**DDAH1 N(G),N(G)-dimethylarginine dimethylaminohydrolase 1, Homo sapiens (entries 1 to 258 of 1035)**

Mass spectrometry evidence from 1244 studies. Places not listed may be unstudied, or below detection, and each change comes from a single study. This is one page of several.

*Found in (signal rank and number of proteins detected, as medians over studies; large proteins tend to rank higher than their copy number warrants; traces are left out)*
mammary xenograft tumor (Homo sapiens with Mus musculus)  rank 34 of 8100 (1 study)
differentiated neurons  rank 54 of 3200 (1 study)
kidney tubules  rank 73 of 5000 (1 study)
dorsolateral prefrontal cortex  rank 61 of 2800 (1 study)
frontal cortex  rank 88 of 3500 (6 studies, 26 to 300)
Purkinje cells  rank 96 of 3400 (1 study)
medial ganglionic eminence  rank 48 of 760 (1 study)
dorsal subventricular zone  rank 50 of 770 (1 study)
hippocampus  rank 120 of 4100 (4 studies, 75 to 150)
retina  rank 120 of 4100 (2 studies, 100 to 140)
cerebellar white matter  rank 57 of 890 (1 study)
lung airway cells  rank 74 of 1500 (1 study)
cerebral cortex  rank 130 of 4600 (6 studies, 51 to 340)
anterior lens capsule  rank 140 of 5500 (1 study)
spinal cord  rank 57 of 820 (1 study)
brain  rank 130 of 3800 (7 studies, 40 to 290)
lateral ganglionic eminence  rank 59 of 770 (1 study)
premotor cortex  rank 130 of 3700 (1 study)
CA1 region of hippocampus  rank 160 of 5300 (1 study)
kidney tubulointerstitium  rank 180 of 6800 (1 study)
subplate  rank 64 of 830 (1 study)
amygdala  rank 95 of 1700 (1 study)
olfactory bulb  rank 130 of 3000 (2 studies, 47 to 210)
SW1463 cells  rank 220 of 8600 (1 study)
VL-17A cells  rank 180 of 6100 (1 study)
hippocampal graft (Homo sapiens with Mus musculus)  rank 210 of 7600 (1 study)
SU-DIPGXIII cells  rank 120 of 2600 (1 study)
differentiated neural progenitor cells  rank 190 of 5900 (1 study)
entorhinal cortex  rank 170 of 4800 (1 study)
white matter  rank 110 of 2000 (6 studies, 57 to 350)
glioblastoma tumor  rank 140 of 3100 (1 study)
motor cortex  rank 140 of 3000 (1 study)
cerebellum  rank 160 of 3700 (5 studies, 61 to 370)
LGG275 astrocytoma cells  rank 190 of 5300 (1 study)
retinal pigment epithelium  rank 220 of 7100 (1 study)
brain parenchyma  rank 62 of 570 (1 study)
iPSC-derived retinal pigment epithelium  rank 230 of 7600 (1 study)
cerebellar cortex  rank 90 of 1100 (2 studies, 58 to 120)
RERF-LC-KJ cells  rank 160 of 3300 (1 study)
substantia nigra  rank 170 of 3200 (4 studies, 99 to 330)
differentiated SH-SY5Y cells  rank 110 of 1300 (1 study)
neural retina  rank 94 of 810 (1 study)
prefrontal cortex  rank 130 of 1600 (3 studies, 51 to 180)
dentate gyrus  rank 230 of 4900 (1 study)
brain capillary  rank 67 of 390 (1 study)
KURAMOCHI cells  rank 240 of 5100 (1 study)
seminal plasma  rank 96 of 780 (1 study)
patient-derived glioblastoma cells  rank 220 of 4100 (1 study)
high-grade glioma  rank 210 of 3500 (2 studies, 170 to 250)
ventricular zone  rank 180 of 2600 (1 study)
striatum  rank 110 of 840 (1 study)
medulla oblongata  rank 200 of 2900 (1 study)
breast milk  rank 83 of 460 (1 study)
brain organoids (Homo sapiens with Oropouche virus)  rank 280 of 5200 (1 study)
cerebral arteries  rank 82 of 430 (1 study)
ES-2 cells  rank 290 of 4800 (1 study)
temporal lobe  rank 260 of 3800 (1 study)
iPSC-derived midbrain dopaminergic neurons  rank 360 of 6800 (2 studies, 320 to 400)
LX-2 cells  rank 370 of 7300 (2 studies, 280 to 470)
liver perfusate  rank 57 of 170 (1 study)
kidney  rank 230 of 2700 (10 studies, middle half 200 to 340)
rectal cancer  rank 280 of 4000 (1 study)
thyroid gland  rank 290 of 4000 (3 studies, 270 to 590)
pancreas  rank 240 of 2600 (7 studies, 74 to 510)
neuroepithelial stem cells  rank 270 of 3200 (1 study)
brainstem  rank 300 of 4000 (1 study)
colon goblet cells  rank 390 of 6800 (1 study)
jejunal mucosa  rank 390 of 6400 (1 study)
occipital cortex  rank 300 of 3800 (1 study)
ABC-1 cells  rank 280 of 3300 (1 study)
small airway  rank 260 of 2600 (1 study)
medulloblastoma  rank 440 of 7700 (2 studies, 400 to 480)
head and neck squamous cell carcinoma tumor  rank 490 of 9200 (1 study)
primary hepatocytes  rank 360 of 4900 (3 studies, 250 to 490)
colorectal adenoma  rank 380 of 5200 (2 studies, 200 to 550)
parietal cortex  rank 330 of 3700 (1 study)
honeycomb cyst airway  rank 320 of 3500 (1 study)
medulloblastoma tumor  rank 500 of 8300 (1 study)
lens  rank 160 of 880 (2 studies, 120 to 210)
transplanted colon organoids  rank 380 of 4700 (1 study)
perirhinal cortex  rank 390 of 4900 (1 study)
SW1990 cells  rank 480 of 7000 (1 study)
trigeminal ganglion  rank 280 of 2300 (1 study)
glomeruli  rank 250 of 1900 (3 studies, 220 to 1100)
renal proximal tubular epithelial cells (Homo sapiens with BK polyomavirus)  rank 510 of 7500 (1 study)
HEK293A cells  rank 390 of 4400 (1 study)
kidney cortex  rank 400 of 4600 (2 studies, 220 to 580)
renal proximal tubular epithelial cells  rank 520 of 7500 (1 study)
enteroids  rank 480 of 6300 (1 study)
synovial fibroblasts  rank 390 of 4100 (2 studies, 250 to 520)
CaOV3 cells  rank 440 of 5000 (1 study)
pancreatic islets  rank 420 of 4700 (3 studies, 400 to 600)
meninges  rank 330 of 2800 (2 studies, 130 to 530)
temporal cortex  rank 440 of 4800 (2 studies, 370 to 500)
intestinal epithelial cell monolayers  rank 470 of 5500 (1 study)
LS180 cells  rank 660 of 11000 (1 study)
IGROV1 cells  rank 460 of 5200 (1 study)
colon mucosa  rank 400 of 3700 (4 studies, 240 to 470)
middle temporal gyrus  rank 380 of 3200 (1 study)
tubulointerstitium  rank 240 of 1300 (1 study)
SK-N-SH cells (Homo sapiens with Severe acute respiratory syndrome coronavirus 2)  rank 460 of 4600 (1 study)
sensorimotor cortex  rank 380 of 3200 (1 study)
Panc 10.05 cells  rank 520 of 5500 (1 study)
jejunal enteroids  rank 580 of 6700 (1 study)
iPSC-derived neurons  rank 590 of 6800 (6 studies, 230 to 4200)
exocrine pancreas  rank 550 of 5800 (2 studies, 270 to 820)
telencephalic organoids  rank 560 of 5900 (1 study)
jejunal enterocytes  rank 570 of 6200 (1 study)
hepatocytes  rank 440 of 3500 (7 studies, 340 to 1000)
liver  rank 510 of 4700 (21 studies, middle half 400 to 870)
cartilage chondrocytes  rank 420 of 3100 (1 study)
cortical organoids  rank 520 of 4800 (5 studies, 240 to 650)
colon  rank 500 of 4300 (9 studies, middle half 470 to 780)
ileum  rank 450 of 3500 (1 study)
ovarian tumor  rank 660 of 7300 (3 studies, 630 to 1400)
pancreatic tumor epithelium  rank 440 of 3200 (1 study)
KM12C cells  rank 640 of 6800 (1 study)
pancreatic cancer cell lines  rank 460 of 3500 (1 study)
kidney organoids  rank 490 of 3800 (2 studies, 480 to 500)
SW48 cells  rank 460 of 3400 (1 study)
epiretinal membrane  rank 270 of 1200 (1 study)
HT-29 cells  rank 690 of 7100 (6 studies, 310 to 2000)
Hs68 cells  rank 280 of 1200 (1 study)
endothelial colony forming cells  rank 740 of 8300 (1 study)
LS174T cells  rank 560 of 4700 (2 studies, 530 to 600)
adrenal gland  rank 650 of 6300 (3 studies, 560 to 710)
prostate tumor orthograft (Homo sapiens with Mus musculus)  rank 450 of 3000 (1 study)
stem cell-derived islets  rank 570 of 4700 (1 study)
iPSC-derived astrocytes (Homo sapiens with JC polyomavirus)  rank 730 of 7600 (1 study)
iPSC-derived cortical neurons  rank 620 of 5500 (2 studies, 510 to 730)
intestine  rank 410 of 2400 (2 studies, 220 to 600)
semen  rank 300 of 1300 (2 studies, 180 to 420)
colorectal cancer organoids  rank 580 of 4600 (4 studies, 280 to 820)
infrarenal aorta  rank 420 of 2300 (1 study)
COR-L24 cells  rank 800 of 8500 (1 study)
vestibular schwannoma  rank 200 of 530 (1 study)
dermal lymphatic endothelial cells  rank 600 of 4600 (1 study)
pancreatic ductal adenocarcinoma cells  rank 340 of 1400 (1 study)
choroid plexus organoids  rank 710 of 6300 (1 study)
mural thrombus  rank 380 of 1700 (1 study)
prostate cancer organoids  rank 760 of 7100 (1 study)
OE19 cells  rank 520 of 3200 (1 study)
bronchoalveolar lavage fluid  rank 400 of 1800 (5 studies, 240 to 1200)
iPSC-derived midbrain progenitor cells  rank 760 of 6700 (1 study)
Panc-1 cells  rank 700 of 5600 (8 studies, middle half 420 to 800)
dental pulp stem cells  rank 620 of 4400 (1 study)
WI-38 cells  rank 480 of 2500 (1 study)
articular chondrocytes  rank 820 of 7200 (1 study)
NIH:OVCAR-3 cells  rank 670 of 4900 (1 study)
intestinal organoid monolayers (Homo sapiens with microbial community)  rank 760 of 6300 (1 study)
intestinal organoids  rank 340 of 1200 (2 studies, 170 to 500)
colon organoids  rank 570 of 3300 (3 studies, 490 to 730)
2-cell embryo  rank 770 of 6100 (1 study)
glioma stem cells  rank 910 of 8500 (2 studies, 760 to 1100)
QBI-293 cells  rank 830 of 7000 (1 study)
colon submucosa/wall  rank 540 of 3000 (1 study)
OVCAR-8 cells  rank 780 of 6000 (3 studies, 390 to 1100)
22Rv1 cells  rank 720 of 5100 (9 studies, middle half 480 to 1000)
gingival fibroblasts (Homo sapiens with Human alphaherpesvirus 1)  rank 740 of 5200 (1 study)
pancreatic neuroendocrine neoplasm  rank 850 of 7000 (1 study)
craniopharyngioma  rank 620 of 3600 (1 study)
small intestine epithelium  rank 310 of 890 (1 study)
germinal vesicle oocytes  rank 800 of 6000 (1 study)
esophagus  rank 790 of 5800 (3 studies, 640 to 1600)
colorectal tumor  rank 660 of 4000 (5 studies, 520 to 920)
midbrain organoids  rank 690 of 4400 (2 studies, 250 to 1100)
glioblastoma  rank 610 of 3400 (8 studies, middle half 240 to 1300)
HepAD38 cells  rank 700 of 4400 (1 study)
Calu-3 cells (Homo sapiens with Severe acute respiratory syndrome coronavirus 2)  rank 910 of 7400 (4 studies, 730 to 1300)
HMEC-1 cells  rank 610 of 3300 (1 study)
air-liquid interface bronchial epithelial cultures (Homo sapiens with Rhinovirus C)  rank 470 of 1900 (1 study)
carotid artery  rank 500 of 2200 (1 study)
NLF cells  rank 640 of 3600 (1 study)
MO3.13 cells  rank 460 of 1800 (4 studies, 390 to 610)
KM12SM cells  rank 880 of 6700 (1 study)
SNU-C5 cells (Homo sapiens with Escherichia coli)  rank 1000 of 9100 (1 study)
lung  rank 630 of 3400 (9 studies, middle half 510 to 1100)
triple-negative breast cancer cells  rank 520 of 2300 (1 study)
upper respiratory tract swabs (Homo sapiens with Severe acute respiratory syndrome coronavirus 2)  rank 380 of 1200 (1 study)
induced neurons  rank 840 of 5900 (5 studies, 320 to 1800)
bone marrow mesenchymal progenitor cells  rank 650 of 3500 (1 study)
liver microtissues  rank 400 of 1300 (1 study)
tumor  rank 870 of 6200 (1 study)
prostate  rank 560 of 2500 (4 studies, 290 to 700)
meibomian gland carcinoma cells  rank 680 of 3800 (1 study)
liver metastasis  rank 930 of 7000 (1 study)
cerebral organoids  rank 820 of 5400 (9 studies, middle half 400 to 1000)
dermal microvascular endothelial cells  rank 910 of 6700 (2 studies, 830 to 990)
iris  rank 590 of 2800 (1 study)
SH-SY5Y cells  rank 940 of 7100 (16 studies, middle half 520 to 1400)
thoracic aorta  rank 920 of 6800 (1 study)
temporal artery  rank 730 of 4200 (1 study)
Ewing sarcoma cells  rank 960 of 7300 (1 study)
lymph node  rank 500 of 2000 (1 study)
meningioma  rank 450 of 1600 (2 studies, 200 to 700)
cancer-associated fibroblasts  rank 920 of 6700 (2 studies, 660 to 1200)
bile  rank 510 of 2000 (2 studies, 470 to 550)
pancreatic ductal adenocarcinoma xenograft (Homo sapiens with Mus musculus)  rank 600 of 2800 (1 study)
PANC-1 and stellate cell co-culture  rank 530 of 2200 (1 study)
ChiPS4 cells  rank 710 of 3900 (1 study)
Flp-In 293 cells  rank 1000 of 7700 (1 study)
H441 cells  rank 990 of 7600 (3 studies, 800 to 1800)
glomerulus  rank 490 of 1800 (3 studies, 410 to 1200)
patient-derived tumoroids  rank 940 of 6600 (1 study)
RC-K8 cells  rank 1000 of 7800 (1 study)
stem cell-derived cerebral organoids  rank 870 of 5600 (1 study)
HEK293 Flp-In cells  rank 1100 of 8400 (1 study)
ascending colon  rank 550 of 2300 (1 study)
sural nerve  rank 350 of 920 (1 study)
Kasumi-1 cells  rank 790 of 4500 (3 studies, 760 to 1100)
Merkel cell carcinoma xenograft tumor (Homo sapiens with Mus musculus)  rank 1200 of 11000 (1 study)
C3A cells  rank 690 of 3400 (1 study)
HFFF-TERT fibroblasts (Homo sapiens with human cytomegalovirus)  rank 900 of 5800 (1 study)
VCaP cells  rank 940 of 6300 (2 studies, 770 to 1100)
frontal lobe  rank 640 of 3000 (1 study)
liver spheroids  rank 730 of 3700 (2 studies, 720 to 730)
SNU-C5 cells  rank 1100 of 8000 (1 study)
AsPC-1 cells  rank 760 of 4000 (3 studies, 510 to 800)
SK-N-SH cells (Homo sapiens with Japanese encephalitis virus)  rank 680 of 3200 (1 study)
pancreatic β-like cell spheroids  rank 590 of 2400 (1 study)
EGI-1 cells  rank 920 of 5800 (1 study)
A431/CCKBR cells  rank 720 of 3500 (1 study)
hTERT RPE-1 cells  rank 1000 of 7100 (3 studies, 600 to 1200)
Caco-2 cells (Homo sapiens with Severe acute respiratory syndrome coronavirus 2)  rank 870 of 5100 (4 studies, 350 to 1300)
U251 cells  rank 900 of 5400 (3 studies, 800 to 1400)
sweat  rank 370 of 920 (2 studies, 360 to 380)
T-REx-293 cells  rank 1000 of 7100 (2 studies, 910 to 1200)
SK-N-SH cells (Homo sapiens with West Nile virus)  rank 690 of 3200 (1 study)
MDA-MB-436 cells  rank 500 of 1600 (1 study)
skeletal muscle  rank 570 of 2100 (17 studies, middle half 410 to 790)
adrenal medulla  rank 610 of 2400 (1 study)
ARPE-19 cells  rank 1000 of 6600 (2 studies, 650 to 1400)
internal thoracic artery endothelial cells  rank 690 of 3000 (1 study)
iPSC-derived myoblasts  rank 960 of 5700 (1 study)
hepatocyte spheroids  rank 720 of 3200 (3 studies, 680 to 740)
pancreatic tumor  rank 910 of 5100 (4 studies, 630 to 1200)
iPSC-derived dopaminergic neurons  rank 1200 of 8800 (1 study)
mammary epithelial and breast cancer cell lines  rank 840 of 4300 (1 study)
cerebrospinal fluid  rank 420 of 1100 (11 studies, middle half 380 to 660)
coronary artery smooth muscle cells  rank 780 of 3600 (2 studies, 650 to 920)
SaOS-2 cells  rank 960 of 5400 (2 studies, 640 to 1300)
KGN cells  rank 840 of 4100 (3 studies, 510 to 1100)
ReN-derived astrocytes  rank 630 of 2300 (1 study)
iPSC-derived astrocytes  rank 1100 of 6800 (4 studies, 360 to 2500)
lung tumor  rank 990 of 5700 (4 studies, 900 to 1100)
SK-N-SH cells  rank 760 of 3300 (1 study)
neural progenitor cells  rank 1000 of 5700 (5 studies, 78 to 4100)
T24 cells  rank 880 of 4400 (4 studies, 190 to 2100)
OVSAHO cells  rank 940 of 5000 (1 study)
exocrine pancreas parenchyma  rank 660 of 2500 (1 study)
nasal epithelium ALI culture  rank 880 of 4300 (1 study)
lung alveoli  rank 560 of 1700 (1 study)
cortical neurons  rank 630 of 2200 (1 study)
HCA2 fibroblasts  rank 600 of 2000 (1 study)
OVCAR-3 cells  rank 1200 of 7300 (3 studies, 840 to 2600)
neuroblastoma cells  rank 540 of 1600 (3 studies, 150 to 1400)
skin fibroblasts  rank 860 of 4100 (9 studies, middle half 730 to 1200)
AGS cells  rank 980 of 5300 (3 studies, 950 to 1100)